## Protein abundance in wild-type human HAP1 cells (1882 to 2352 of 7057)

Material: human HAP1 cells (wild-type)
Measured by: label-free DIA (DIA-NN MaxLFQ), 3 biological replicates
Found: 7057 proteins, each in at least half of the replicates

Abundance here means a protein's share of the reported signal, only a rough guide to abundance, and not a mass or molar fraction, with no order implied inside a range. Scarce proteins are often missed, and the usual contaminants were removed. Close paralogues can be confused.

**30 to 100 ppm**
AATF
ABI1
ABI2
ACAA1
ACOX1
ACSL4
ACTR1B/ACTR1A
ADNP
ADPGK
ADRM1
AEBP2
AFG2A
AGPAT1
AK6
AKAP8L
AKR1A1
ALDH4A1
ALDH5A1
ALG2
ALG5
AMPD2
ANAPC1
ANAPC4
ANAPC7
ANKFY1
ANP32E
ANXA11
ANXA7
AP3D1
APOE
APOOL
ARF6
ARMCX3
ATAD1
ATAD2
ATP2C1
AUH
AUP1
BACC1
BCAS2
BCKDHA
BNIP1
BOLA2
BRD1
BRD4
BRI3BP
BRMS1
C17orf75
C19orf53
C5orf22
CAMK2D
CAPNS1
CARS2
CCDC137
CCNA2
CD63
CDC16
CDC20
CDC27
CDCA2
CDIPT
CDK2
CDK9
CELF2
CEMIP2
CFAP20
CHAF1A
CHPT1
CIAPIN1
CIT
CKS1B
CLINT1
CLPTM1L
CLTB
COA6
COIL
COPE
COPS2
COPS5
COQ7
COX15
COX20
COX7A2L
CPD
CRTAP
CRYZ
CSK
CSNK1A1
CSRP2
CSTF1
CTBP1
CTPS2
CTR9
CTSA
CTSL
CUSTOS
CYRIB
DCAKD
DCTN1
DDRGK1
DDX20
DDX31
DDX41
DHX16
DHX33
DIPK2A
DLG1
DNAJB12
DNAJC2
DNAJC3
DPF2
DPPA4
DUSP9
DYNC1I2
DYNC1LI1
ECI2
EFHD2
EHD4
EIF2AK2
EIF2B2
ELOC
EMC8
ENO2
ENOSF1
EPS15L1
ERGIC1
ERLEC1
ESYT2
EXOSC9
EXT2
FADS1
FAM136A
FARP1
FASTKD2
FCF1
FERMT2
FKBP1A
FKBP9
FLAD1
FUCA1
GADD45GIP1
GALNT7
GATB
GCAT
GCDH
GFPT1
GINS4
GLG1
GMNN
GNAQ
GNG12
GOLT1B
GORASP2
GOSR2
GPAA1
GPATCH4
GPKOW
GRB2
GRPEL2
GTF3C2
GYG2
GYS1
HARS1
HDAC1
HDGFL3
HELLS
HGS
HIGD1A
HLA-B
HMGN1
HPSE
HSD17B11
HSD17B7
HSDL1
HTRA2
IBA57
ICMT
IDI1
IGBP1
IGFBP2
ILK
IMPDH1
INA
INTS11
INTS3
IRF2BP1
IRGQ
ISOC2
ISY1
ITGA6
KDM2A
KEAP1
KIAA1217
KIFBP
KLC1
KNSTRN
LARP7
LIMA1
LIMD1
LMAN2L
LNPK
LRPAP1
LRRC1
LSM2
LYN
LYRM7
M6PR
MACROD1
MACROH2A2
MAIP1
MAPK1
MARS2
MBOAT7
ME1
MED14
MOB1B/MOB1A
MOB4
MPDZ
MPHOSPH10
MPP1
MRE11
MRPL10
MRPL18
MRPL2
MRPL22
MRPL27
MRPL40
MRPL44
MRPL48
MRPL9
MRPS12
MRPS15
MRPS17
MRPS18A
MRPS18B
MRPS31
MT-ATP6
MT-ND1
MTA1
MYO1C
NAA16/NAA15
NAA50
NAE1
NAPG
NCAPH
NCK1
NCOA5
NDUFA12
NECTIN2
NGDN
NME4
NMT1
NOB1
NOL7
NRDC
NRM
NSFL1C
NTPCR
NUBP2
NUMB
NUTF2
NVL
NXN
OSBP
OSBPL9
PAK2
PALS2
PBDC1
PBK
PC
PCBD1
PCID2
PCM1
PCNP
PDCD10
PDCD6IP
PDCL
PDCL3
PDLIM5
PDXDC1
PEX14
PHF14
PHF6
PHIP
PIGK
PIGT
PIN4
PITHD1
PKN2
PLXNA1
POFUT1
POLA1
POLD2
POLE
POLR1B
POLR2C
POLR2F
POLR2G
POM121C/POM121
PPID
PPP2R5D
PPP3CA
PPP4C
PPP5C
PREP
PRKAR2A
PRORP
PRP4K
PRPF3
PRRC2C
PTPRF
PWP1
PYCR2
QSOX2
QTRT1
RABL6
RACGAP1
RAP1BL/RAP1B
RAP2B
RBBP6
RBFOX2
RBM34
RBM42
RDH13
RFC1
RNF40
RNMT
RPA3
RPAP3
RPF1
RPIA
RPL22L1
RPL36AL
RPP25L
RPRD2
RPS19BP1
RTN3
S100A10
SAE1
SAP30BP
SAR1B
SART3
SATB1/SATB2
SDC1
SDC2
SEC23IP
SELENOF
SELENOS
SELENOT
SFXN4
SGTA
SH3BGRL
SIN3A
SLC25A10
SLC25A22
SLC27A4
SLC30A1
SLC39A10
SMARCD2
SMARCE1
SMPD4
SNRNP27
SNX1
SNX27
SNX5
SOAT1
SORBS3
SORT1
SPAG5
SPART
SPDL1
SPG21
SPNS1
SPTBN2
SPTLC1
SPTLC2
SQSTM1
SRP72
SRPK1
STAT1
STAU1
STK11IP
STK25/STK26/STK24
STK26
SUGT1
SURF6
SWAP70
SYMPK
TACC3
TARS2
TBC1D20
TBCB
TBCC
TEX264
TFB1M
TFCP2
TFG
THEM6
THOC5
TIMM21
TIMM22
TJP2
TK1
TM2D3
TM9SF4
TMA7
TMED7
TMEM126A
TMEM165
TMX3
TNKS1BP1
TOLLIP
TOMM22
TOMM34
TOR1AIP2
TPD52
TPP1
TRABD
TRIM25
TRRAP
TSG101
TST
TTC1
TUBG1
TYW5
UBE2A
UBE2D3/UBE2D2
UBE2G2
UBE4B
UBL4A
UBP1
UBQLN1
UBQLN2
UBXN1
UCK2
UGP2
ULK3
UQCR10
UQCRH
URB1
URB2
UROD
UTP11
UTP25
UTP4
UTP6
VAMP2/VAMP3
VAMP3
VASP
VPS26B
VPS29
VRK1
WDR74
WDR75
WDR82
WNK1
WTAP
YAP1
YES1
YIF1B
YIPF4
YTHDC1
YTHDF2
YY1
ZC3H14
ZCCHC8
ZFPL1
ZMYM3
ZNF598
ZRANB2
ZZZ3